**Reproductive homeobox 2D (Rhox2d) in Mus musculus [W4VSN9]**

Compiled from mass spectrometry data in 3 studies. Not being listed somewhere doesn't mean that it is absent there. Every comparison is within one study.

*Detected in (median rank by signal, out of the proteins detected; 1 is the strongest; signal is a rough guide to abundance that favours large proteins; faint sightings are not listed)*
• LLC cells [#1800 of 5500 (1 study)]
• ML-1 cells [#4200 of 7000 (1 study)]
• MH22a cells [#4300 of 6300 (1 study)]